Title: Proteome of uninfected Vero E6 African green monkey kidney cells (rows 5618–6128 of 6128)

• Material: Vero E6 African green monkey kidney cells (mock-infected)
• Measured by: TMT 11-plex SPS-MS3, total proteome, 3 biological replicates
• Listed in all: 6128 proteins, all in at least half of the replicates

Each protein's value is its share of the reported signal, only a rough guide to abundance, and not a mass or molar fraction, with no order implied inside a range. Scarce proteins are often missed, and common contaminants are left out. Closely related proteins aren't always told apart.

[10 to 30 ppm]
gene_name,protein_name
A0A0D9QUH5,AAA+ ATPase domain-containing protein
A0A0D9R1D5,CDP-diacylglycerol--inositol 3-phosphatidyltransferase
A0A0D9RBM2,MFS domain-containing protein
A0A0D9RNW6,glycerol kinase
A0A0D9RPV3,PDZ domain-containing protein
A0A0D9RTZ4,GBD/FH3 domain-containing protein
A0A0D9RYN5,Ribonuclease H2 subunit B
A0A0D9S2Q8,Caspase recruitment domain-containing protein 8
A0A0D9S5Y6,Golgi pH regulator A
A0A0D9S7A0,PRP38_assoc domain-containing protein
A0A0D9SB02,CA052 protein
A0A0D9SCR0,CCHC-type domain-containing protein
A0A0D9SDN0,Coiled-coil domain containing 71
A0A0D9SE93,TAFII28 domain-containing protein
A0A0D9SEF9,Large ribosomal subunit protein eL39
ABCD4,ATP binding cassette subfamily D member 4
ABHD17B,Abhydrolase domain containing 17B
ABTB2,Ankyrin repeat and BTB domain containing 2
ACOT11,Acyl-CoA thioesterase 11
ACP6,"Acid phosphatase 6, lysophosphatidic"
ADAM15,ADAM metallopeptidase domain 15
ADARB1,Adenosine deaminase RNA specific B1
AGFG2,ArfGAP with FG repeats 2
AGGF1,Angiogenic factor with G patch and FHA domains 1
AGPAT2,1-acyl-sn-glycerol-3-phosphate acyltransferase
AHCYL2,Adenosylhomocysteinase like 2
AKTIP,AKT interacting protein
ALDH1A3,Aldehyde dehydrogenase 1 family member A3
ALDH1L1,10-formyltetrahydrofolate dehydrogenase
ALG11,"ALG11 alpha-1,2-mannosyltransferase"
AMBRA1,Autophagy and beclin 1 regulator 1
AMDHD2,N-acetylglucosamine-6-phosphate deacetylase
AMFR,Autocrine motility factor receptor
ANKIB1,RBR-type E3 ubiquitin transferase
ANKRD11,Ankyrin repeat domain 11
ANKRD27,Ankyrin repeat domain 27
ANKRD40,Ankyrin repeat domain 40
ANKS3,Ankyrin repeat and sterile alpha motif domain containing 3
AP1S1,AP complex subunit sigma
AP4B1,AP complex subunit beta
AP4M1,AP-4 complex subunit mu-1
APAF1,Apoptotic protease-activating factor 1
APBA3,Amyloid beta precursor protein binding family A member 3
APOO,MICOS complex subunit
ARHGAP31,Rho GTPase activating protein 31
ARHGAP39,Rho GTPase activating protein 39
ARID3A,AT-rich interaction domain 3A
ARMC9,Armadillo repeat containing 9
ARSA,Arylsulfatase A
ASAP2,"ArfGAP with SH3 domain, ankyrin repeat and PH domain 2"
ATF7,Cyclic AMP-dependent transcription factor ATF-7
ATG13,Autophagy-related protein 13
ATP1A3,Sodium/potassium-transporting ATPase subunit alpha
ATP5MD,ATP synthase membrane subunit DAPIT
ATP8A1,Phospholipid-transporting ATPase
ATRIP,ATR interacting protein
AURKB,Aurora kinase B
AZI2,5-azacytidine induced 2
B3GLCT,Beta 3-glucosyltransferase
B4GAT1,"Beta-1,4-glucuronyltransferase 1"
BBS2,Bardet-Biedl syndrome 2 protein homolog
BEND3,BEN domain containing 3
BFAR,Bifunctional apoptosis regulator
BLOC1S3,Biogenesis of lysosome-related organelles complex 1 subunit 3
BLOC1S4,Biogenesis of lysosomal organelles complex 1 subunit 4
BLTP2,Bridge-like lipid transfer protein family member 2
BORCS7,BLOC-1-related complex subunit 7
BRIP1,BRCA1 interacting protein C-terminal helicase 1
BST1,Bone marrow stromal cell antigen 1
C11orf74,Chromosome 11 open reading frame 74
C19orf54,Chromosome 19 open reading frame 54
C1orf198,Chromosome 1 open reading frame 198
C2CD2L,C2CD2 like
C2CD5,C2 calcium dependent domain containing 5
C8orf76,Chromosome 8 open reading frame 76
CACNB3,Calcium voltage-gated channel auxiliary subunit beta 3
CASP4,Caspase 4
CAV2,Caveolin
CBLL1,Cbl proto-oncogene like 1
CCDC138,Coiled-coil domain containing 138
CCDC174,Coiled-coil domain containing 174
CCDC97,Coiled-coil domain containing 97
CCS,Copper chaperone for superoxide dismutase
CDCA5,Cell division cycle associated 5
CDKN1B,Cyclin dependent kinase inhibitor 1B
CELSR2,Cadherin EGF LAG seven-pass G-type receptor 2
CENPO,Centromere protein O
CENPQ,Centromere protein Q
CENPS,Centromere protein S
CFAP410,Cilia and flagella associated protein 410
CFAP97,Cilia and flagella associated protein 97
CKAP2L,Cytoskeleton associated protein 2 like
CLPTM1L,CLPTM1 like
CMYA5,Cardiomyopathy associated 5
CNTNAP1,Contactin associated protein 1
COBL,Cordon-bleu WH2 repeat protein
COG2,Component of oligomeric golgi complex 2
COG3,Component of oligomeric golgi complex 3
COG8,Conserved oligomeric Golgi complex subunit 8
COMMD1,Copper metabolism domain containing 1
COX7A1,Cytochrome c oxidase subunit 7A1
CPNE4,Copine 4
CRIM1,Cysteine rich transmembrane BMP regulator 1
CRYBG3,Crystallin beta-gamma domain containing 3
CSKMT,Citrate synthase lysine methyltransferase
CSNK1D,Casein kinase 1 delta
CTNNBIP1,Catenin beta interacting protein 1
CYB5R4,Cytochrome b5 reductase 4
CYP2U1,Cytochrome P450 family 2 subfamily U member 1
CYTH2,Cytohesin 2
DCAF15,DDB1 and CUL4 associated factor 15
DDHD2,DDHD domain containing 2
DEPDC5,DEP domain-containing protein
DGKZ,Diacylglycerol kinase
DHRS13,Dehydrogenase/reductase 13
DHTKD1,Dehydrogenase E1 and transketolase domain containing 1
DHX34,DExH-box helicase 34
DIPK1A,Divergent protein kinase domain 1A
DOCK2,Dedicator of cytokinesis 2
DTNBP1,Dystrobrevin binding protein 1
DUSP12,Dual specificity phosphatase 12
DZIP3,DAZ interacting zinc finger protein 3
EEPD1,Endonuclease/exonuclease/phosphatase family domain containing 1
EFCAB7,EF-hand calcium binding domain 7
EFNA5,Ephrin A5
EID2,EP300 interacting inhibitor of differentiation 2
ELF3,E74 like ETS transcription factor 3
ELFN2,Extracellular leucine rich repeat and fibronectin type III domain containing 2
ELMSAN1,ELM2 and Myb/SANT domain containing 1
EPB41L4B,Erythrocyte membrane protein band 4.1 like 4B
EPHB4,EPH receptor B4
ERAP2,Aminopeptidase
ERCC6,"ERCC excision repair 6, chromatin remodeling factor"
ESCO1,Establishment of sister chromatid cohesion N-acetyltransferase 1
EVI5L,Ecotropic viral integration site 5 like
FAM160B2,Family with sequence similarity 160 member B2
FAM168A,Family with sequence similarity 168 member A
FAM193B,Family with sequence similarity 193 member B
FAM20B,FAM20B glycosaminoglycan xylosylkinase
FAM76B,Family with sequence similarity 76 member B
FAM83B,Family with sequence similarity 83 member B
FANCA,FA complementation group A
FANCG,FA complementation group G
FBLIM1,Filamin binding LIM protein 1
FBXL19,F-box and leucine rich repeat protein 19
FBXO11,F-box protein 11
FBXO44,F-box protein 44
FBXW11,F-box and WD repeat domain containing 11
FBXW4,F-box and WD repeat domain containing 4
FCHSD1,FCH and double SH3 domains 1
FGFR1,Fibroblast growth factor receptor
FGGY,FGGY carbohydrate kinase domain containing
FMNL1,Formin like 1
FN3K,Fructosamine 3 kinase
FNTA,"Farnesyltransferase, CAAX box, alpha"
FRMD4A,FERM domain containing 4A
FRZB,Frizzled related protein
FSTL3,Follistatin like 3
GDAP2,Ganglioside induced differentiation associated protein 2
GJA1,Gap junction protein
GLCCI1,Glucocorticoid induced 1
GLYCTK,Glycerate kinase
GMPR,GMP reductase
GNA12,G protein subunit alpha 12
GPRC5A,G protein-coupled receptor class C group 5 member A
GPRC5C,G protein-coupled receptor class C group 5 member C
GRAMD1A,GRAM domain containing 1A
GRAMD1B,GRAM domain containing 1B
GRB14,Growth factor receptor bound protein 14
GRK5,G protein-coupled receptor kinase
GZF1,GDNF inducible zinc finger protein 1
HAUS4,HAUS augmin like complex subunit 4
HDAC5,Histone deacetylase
HDAC7,Histone deacetylase
HELZ2,Helicase with zinc finger 2
HOOK2,Hook microtubule tethering protein 2
HOXD9,Homeobox D9
HPS5,Hermansky-Pudlak syndrome 5 protein homolog
HYI,Putative hydroxypyruvate isomerase
HYKK,Hydroxylysine kinase
IFIT5,Interferon induced protein with tetratricopeptide repeats 5
IGF1R,Tyrosine-protein kinase receptor
ING2,Inhibitor of growth protein
INHBA,Inhibin subunit beta A
INPP5K,Inositol polyphosphate-5-phosphatase K
JCAD,Junctional cadherin 5 associated
JMJD8,Jumonji domain containing 8
KANSL1,KAT8 regulatory NSL complex subunit 1
KAT6A,Histone acetyltransferase
KCTD1,BTB domain-containing protein
KCTD13,Potassium channel tetramerization domain containing 13
KCTD3,Potassium channel tetramerization domain containing 3
KDM5C,Lysine demethylase 5C
KHNYN,KH and NYN domain containing
KIAA0586,KIAA0586
KIAA0930,KIAA0930
KIAA1549,KIAA1549
KIF22,Kinesin-like protein
KIF7,Kinesin family member 7
KLHL14,Kelch like family member 14
KPTN,"Kaptin, actin binding protein"
L2HGDH,L-2-hydroxyglutarate dehydrogenase
LCMT2,Leucine carboxyl methyltransferase 2
LDHAL6B,L-lactate dehydrogenase
LDLRAP1,Low density lipoprotein receptor adaptor protein 1
LIAS,"Lipoyl synthase, mitochondrial"
LRP10,LDL receptor related protein 10
LRRC14,Leucine rich repeat containing 14
LRRC17,Leucine rich repeat containing 17
LRRC8D,Leucine rich repeat containing 8 VRAC subunit D
LRRC8E,Leucine rich repeat containing 8 VRAC subunit E
LTBP1,Latent transforming growth factor beta binding protein 1
LYSMD1,LysM domain containing 1
MACO1,Macoilin 1
MAF1,Repressor of RNA polymerase III transcription MAF1
MAP3K4,Mitogen-activated protein kinase kinase kinase 4
MARF1,Meiosis regulator and mRNA stability factor 1
MAX,MYC associated factor X
MCRIP2,MAPK regulated corepressor interacting protein 2
MCRS1,Microspherule protein 1
MFN1,Mitofusin 1
MGAT2,"Mannosyl (alpha-1,6-)-glycoprotein beta-1,2-N-acetylglucosaminyltransferase"
MIF,Macrophage migration inhibitory factor
MLLT11,MLLT11 transcription factor 7 cofactor
MPHOSPH8,M-phase phosphoprotein 8
MPP7,Membrane palmitoylated protein 7
MTBP,MDM2 binding protein
MTFMT,Mitochondrial methionyl-tRNA formyltransferase
MTFP1,Mitochondrial fission process 1
MTFR1L,Mitochondrial fission regulator 1 like
MTMR12,Myotubularin related protein 12
MTMR3,Myotubularin related protein 3
MTRR,5-methyltetrahydrofolate-homocysteine methyltransferase reductase
MYADM,Myeloid associated differentiation marker
MYO9A,Myosin IXA
MYORG,Myogenesis regulating glycosidase (putative)
MYSM1,"Myb like, SWIRM and MPN domains 1"
NAA20,"N(alpha)-acetyltransferase 20, NatB catalytic subunit"
NADH1,NADH-ubiquinone oxidoreductase chain 1
NAGPA,N-acetylglucosamine-1-phosphodiester alpha-N-acetylglucosaminidase
NCAPG2,Non-SMC condensin II complex subunit G2
NCK2,Cytoplasmic protein
NDOR1,NADPH-dependent diflavin oxidoreductase 1
NFAT5,Nuclear factor of activated T cells 5
NFATC1,Nuclear factor of activated T cells 1
NKIRAS1,NFKB inhibitor interacting Ras like 1
NKTR,Natural killer cell triggering receptor
NOTCH1,Notch receptor 1
NPHP1,Nephrocystin 1
NPL,N-acetylneuraminate pyruvate lyase
NR2C2AP,Nuclear receptor 2C2 associated protein
NR2F2,Nuclear receptor subfamily 2 group F member 2
NRM,Nurim
NSMCE3,"NSE3 homolog, SMC5-SMC6 complex component"
NUBP2,Cytosolic Fe-S cluster assembly factor NUBP2
NUDT1,Nudix hydrolase 1
NUDT22,Nudix hydrolase 22
OFD1,OFD1 centriole and centriolar satellite protein
OGFRL1,Opioid growth factor receptor like 1
OPLAH,"5-oxoprolinase, ATP-hydrolysing"
OSCP1,Organic solute carrier partner 1
P3H3,Prolyl 3-hydroxylase 3
P3H4,Prolyl 3-hydroxylase family member 4 (non-enzymatic)
PAK1,Non-specific serine/threonine protein kinase
PAN3,PAN2-PAN3 deadenylation complex subunit PAN3
PARS2,"Prolyl-tRNA synthetase 2, mitochondrial"
PCGF5,Polycomb group ring finger 5
PCMTD1,Protein-L-isoaspartate (D-aspartate) O-methyltransferase domain containing 1
PCTP,Phosphatidylcholine transfer protein
PDK2,Protein-serine/threonine kinase
PDLIM2,PDZ and LIM domain 2
PDSS2,Decaprenyl diphosphate synthase subunit 2
PDXP,Pyridoxal phosphatase
PGS1,CDP-diacylglycerol--glycerol-3-phosphate 3-phosphatidyltransferase
PHKA1,Phosphorylase b kinase regulatory subunit
PIGG,Phosphatidylinositol glycan anchor biosynthesis class G
PIGK,GPI-anchor transamidase
PIK3R1,Phosphoinositide-3-kinase regulatory subunit 1
PITPNC1,Phosphatidylinositol transfer protein cytoplasmic 1
PKP4,Plakophilin 4
PLCD3,Phosphoinositide phospholipase C
PLCE1,Phosphoinositide phospholipase C
PLD2,Phospholipase
PM20D2,Peptidase M20 domain-containing protein 2
POLD4,"DNA polymerase delta 4, accessory subunit"
POLG,"DNA polymerase gamma, catalytic subunit"
POLR3C,RNA polymerase III subunit C3
POLR3F,DNA-directed RNA polymerase III subunit RPC6
POSTN,Periostin
PPCDC,Phosphopantothenoylcysteine decarboxylase
PPP1R13B,Protein phosphatase 1 regulatory subunit 13B
PPP6R2,Protein phosphatase 6 regulatory subunit 2
PPT2,Palmitoyl-protein thioesterase 2
PREX1,"Phosphatidylinositol-3,4,5-trisphosphate dependent Rac exchange factor 1"
PRKAA1,Non-specific serine/threonine protein kinase
PRKD3,Serine/threonine-protein kinase
PSEN1,Presenilin 1
PTCD3,Pentatricopeptide repeat domain 3
PTPRF,Protein tyrosine phosphatase receptor type F
PWWP2A,PWWP domain containing 2A
QPCTL,Glutaminyl-peptide cyclotransferase like
R3HDM1,R3H domain containing 1
RAB33B,"RAB33B, member RAS oncogene family"
RAB4A,"RAB4A, member RAS oncogene family"
RAB4B,Ras-related protein Rab-4
RABIF,RAB interacting factor
RAD54B,DNA repair and recombination protein RAD54B
RASA3,RAS p21 protein activator 3
RBM23,RNA binding motif protein 23
RBM45,RNA binding motif protein 45
RCCD1,RCC1 domain containing 1
REL,"REL proto-oncogene, NF-kB subunit"
RIN1,Ras and Rab interactor 1
RIPOR1,RHO family interacting cell polarization regulator 1
RNF34,Ring finger protein 34
RPAP2,RNA polymerase II associated protein 2
RPL3L,Ribosomal protein L3 like
RPP14,Ribonuclease P/MRP subunit p14
RPUSD4,RNA pseudouridine synthase D4
RREB1,Ras responsive element binding protein 1
RUFY3,RUN and FYVE domain containing 3
SACS,Sacsin molecular chaperone
SAMD1,Sterile alpha motif domain containing 1
SAMD4A,Sterile alpha motif domain containing 4A
SCYL3,SCY1 like pseudokinase 3
SEC22A,"SEC22 homolog A, vesicle trafficking protein"
SEC24A,"SEC24 homolog A, COPII coat complex component"
SECISBP2L,SECIS binding protein 2 like
SELENOT,Selenoprotein T
SEMA3B,Semaphorin 3B
SEMA3C,Semaphorin 3C
SETX,Senataxin
SGO2,Shugoshin 2
SH3BP4,SH3 domain binding protein 4
SHB,SH2 domain containing adaptor protein B
SHPK,FGGY_N domain-containing protein
SHQ1,"SHQ1, H/ACA ribonucleoprotein assembly factor"
SIRT3,NAD-dependent protein deacetylase
SKIV2L,Ski2 like RNA helicase
SLC12A9,Solute carrier family 12 member 9
SLC25A6,Solute carrier family 25 member 6
SLC26A2,Sulfate transporter
SLC27A2,Solute carrier family 27 member 2
SLC35E1,Solute carrier family 35 member E1
SLC6A6,Transporter
SLC7A11,Solute carrier family 7 member 11
SLC7A6OS,Solute carrier family 7 member 6 opposite strand
SMG7,SMG7 nonsense mediated mRNA decay factor
SMPD3,Sphingomyelin phosphodiesterase 3
SNRK,SNF related kinase
SNX32,Sorting nexin
SP4,Sp4 transcription factor
SPATA5L1,Spermatogenesis associated 5 like 1
SQSTM1,Sequestosome 1
SSX2IP,SSX family member 2 interacting protein
ST7,Suppression of tumorigenicity 7
STAMBPL1,STAM binding protein like 1
STEAP3,STEAP3 metalloreductase
STK39,Serine/threonine kinase 39
SUCO,SUN domain containing ossification factor
SYDE1,Synapse defective Rho GTPase homolog 1
SYNGR2,Synaptogyrin
TAF3,TATA-box binding protein associated factor 3
TAF5L,TATA-box binding protein associated factor 5 like
TAF6L,TATA-box binding protein associated factor 6 like
TANC2,"Tetratricopeptide repeat, ankyrin repeat and coiled-coil containing 2"
TAPBPL,TAP binding protein like
TARBP1,TAR (HIV-1) RNA binding protein 1
TBC1D10A,TBC1 domain family member 10A
TBC1D25,TBC1 domain family member 25
TBC1D7,TBC1 domain family member 7
TCF20,Transcription factor 20
THADA,THADA armadillo repeat containing
TMEM179B,Transmembrane protein 179B
TMEM231,Transmembrane protein 231
TMEM33,Transmembrane protein 33
TMEM63B,Transmembrane protein 63B
TMEM87A,Transmembrane protein 87A
TMEM9,Transmembrane protein 9
TOGARAM1,TOG array regulator of axonemal microtubules 1
TOP3A,DNA topoisomerase
TRAF6,TNF receptor-associated factor
TRAPPC10,Trafficking protein particle complex subunit 10
TRAPPC2B,Trafficking protein particle complex subunit 2B
TRAPPC9,Trafficking protein particle complex 9
TRIM56,Tripartite motif containing 56
TRMU,tRNA 5-methylaminomethyl-2-thiouridylate methyltransferase
TSC2,TSC complex subunit 2
TTC39A,Tetratricopeptide repeat domain 39A
TTC9,Tetratricopeptide repeat domain 9
TTL,Tubulin tyrosine ligase
TUBE1,Tubulin epsilon 1
TULP3,Tubby-like protein
TUT1,PAP-associated domain-containing protein
TXNDC16,Thioredoxin domain containing 16
UBE2J1,Ubiquitin conjugating enzyme E2 J1
UBE2L6,Ubiquitin conjugating enzyme E2 L6
UBP1,Upstream binding protein 1
UGT1A5,UDP-glucuronosyltransferase
UIMC1,Ubiquitin interaction motif containing 1
ULK1,Unc-51 like autophagy activating kinase 1
UPK1B,Tetraspanin
URB1,URB1 ribosome biogenesis homolog
URI1,URI1 prefoldin like chaperone
USF2,"Upstream transcription factor 2, c-fos interacting"
USP28,Ubiquitin specific peptidase 28
USP3,Ubiquitin carboxyl-terminal hydrolase
VAMP3,Vesicle associated membrane protein 3
VWA5A,von Willebrand factor A domain containing 5A
WDR24,WD repeat domain 24
WDR34,WD repeat domain 34
YPEL5,Protein yippee-like
YRDC,YrdC N6-threonylcarbamoyltransferase domain containing
ZADH2,Zinc binding alcohol dehydrogenase domain containing 2
ZFHX4,Zinc finger homeobox 4
ZFYVE27,Zinc finger FYVE-type containing 27
ZHX1,Zinc fingers and homeoboxes 1
ZNF106,Zinc finger protein 106
ZNF280D,C2H2-type domain-containing protein
ZNF316,Zinc finger protein 316
ZNF593,Zinc finger protein 593
ZNF609,Zinc finger protein 609
ZNF654,Zinc finger protein 654
ZNF771,Zinc finger protein 771
ZNRD1,DNA-directed RNA polymerase subunit
ZRSR2,"Zinc finger CCCH-type, RNA binding motif and serine/arginine rich 2"
ZSWIM8,Zinc finger SWIM-type containing 8

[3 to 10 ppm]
gene,protein
A0A0D9QUL9,SH3KBP1 binding protein 1
A0A0D9R8H8,BCL2 like 12
A0A0D9RVU0,"Phosphatidylinositol-4,5-bisphosphate 4-phosphatase"
A0A0D9SAE0,"ATP synthase F(0) complex subunit f, mitochondrial"
ADCK5,AarF domain containing kinase 5
APPL2,"Adaptor protein, phosphotyrosine interacting with PH domain and leucine zipper 2"
ARHGAP21,Rho GTPase activating protein 21
ARMCX4,Armadillo repeat containing X-linked 4
AVEN,Apoptosis and caspase activation inhibitor
BBS1,BBS1 domain-containing protein
BCAR3,"BCAR3 adaptor protein, NSP family member"
BCL3,BCL3 transcription coactivator
BICD1,BICD cargo adaptor 1
BLTP1,Bridge-like lipid transfer protein family member 1
BORCS8,BLOC-1 related complex subunit 8
BRD7,Bromodomain containing 7
CARD19,Caspase recruitment domain family member 19
CHRAC1,Chromatin accessibility complex subunit 1
COX11,Cytochrome c oxidase copper chaperone COX11
CRTC3,CREB regulated transcription coactivator 3
CUL7,Cullin 7
DMXL1,Dmx like 1
DVL1,Dishevelled segment polarity protein 1
DZIP1L,DAZ interacting zinc finger protein 1 like
EVA1B,Eva-1 homolog B
FBXO5,F-box protein 5
FCSK,Fucose kinase
GARRE1,Granule associated Rac and RHOG effector 1
GOLT1B,Golgi transport 1B
GORAB,"Golgin, RAB6 interacting"
GPRC5B,G protein-coupled receptor class C group 5 member B
ITPRIP,"Inositol 1,4,5-trisphosphate receptor interacting protein"
KDELR3,ER lumen protein-retaining receptor
KLC3,Kinesin light chain 3
LAMA5,Laminin subunit alpha 5
LIMK2,LIM domain kinase 2
LPAR1,Lysophosphatidic acid receptor 1
LZTS2,Leucine zipper putative tumor suppressor 2
MAP11,Microtubule associated protein 11
MAST4,Microtubule associated serine/threonine kinase family member 4
MBLAC1,Metallo-beta-lactamase domain containing 1
MED30,Mediator complex subunit 30
MICAL2,"Microtubule associated monooxygenase, calponin and LIM domain containing 2"
MMS22L,"MMS22 like, DNA repair protein"
MTFR1,Mitochondrial fission regulator 1
NBEAL2,Neurobeachin like 2
NUP42,Nucleoporin 42
PACS2,Phosphofurin acidic cluster sorting protein 2
PDE5A,Phosphodiesterase
PEAK1,Pseudopodium enriched atypical kinase 1
PHF12,PHD finger protein 12
PLA2G4B,Phospholipase A2
PRR12,Proline rich 12
PUS10,Pseudouridine synthase 10
RALGAPA1,Ral GTPase activating protein catalytic alpha subunit 1
RAPGEF1,Rap guanine nucleotide exchange factor 1
RAPGEF6,Rap guanine nucleotide exchange factor 6
RBM15B,RNA binding motif protein 15B
RLF,Rearranged L-myc fusion
RSBN1,Round spermatid basic protein 1
SDSL,Serine dehydratase like
SGSH,N-sulfoglucosamine sulfohydrolase
SLC25A19,Solute carrier family 25 member 19
SLC25A40,Solute carrier family 25 member 40
SLC9A6,Sodium/hydrogen exchanger
SNX16,Sorting nexin 16
TADA3,Transcriptional adaptor 3
TARSL2,Threonyl-tRNA synthetase like 2
TASOR2,Transcription activation suppressor family member 2
TBC1D20,TBC1 domain family member 20
TJAP1,Tight junction associated protein 1
TNFRSF12A,TNF receptor superfamily member 12A
TNIK,TRAF2 and NCK interacting kinase
TSC22D4,TSC22 domain family member 4
TTC30A,Tetratricopeptide repeat domain 30A
TTC37,Tetratricopeptide repeat domain 37
TUBGCP4,Gamma-tubulin complex component
VPS13D,Vacuolar protein sorting 13 homolog D
VPS37C,VPS37C subunit of ESCRT-I
WWC3,WWC family member 3
YEATS2,YEATS domain containing 2
YJU2,YJU2 splicing factor homolog
YOD1,YOD1 deubiquitinase
ZC3H7B,Zinc finger CCCH-type containing 7B